**Phosphoglycerate mutase 1 (I79_003415) in Cricetulus griseus [G3GZW8]**

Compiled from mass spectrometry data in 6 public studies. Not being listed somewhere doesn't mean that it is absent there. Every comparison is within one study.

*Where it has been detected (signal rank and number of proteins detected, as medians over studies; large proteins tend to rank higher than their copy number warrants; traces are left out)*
- CHO-K1 cells	rank 200 of 4400 (3 studies, 130 to 620)
- V79 cells	rank 500 of 2200 (1 study)
- CHO-K1GS cells	rank 1100 of 4700 (1 study)

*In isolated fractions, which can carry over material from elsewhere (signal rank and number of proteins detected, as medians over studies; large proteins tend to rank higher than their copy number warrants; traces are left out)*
- CHO cells, culture medium	rank 100 of 1400 (1 study)
- CHO cells, subcellular fractions pooled	rank 190 of 4600 (1 study)

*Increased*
- stationary phase (168 h) vs exponential growth phase (96 h) [non-antibody-producing CHO-K1GS cells grown in shake-flask culture]: 1.7× (n=4)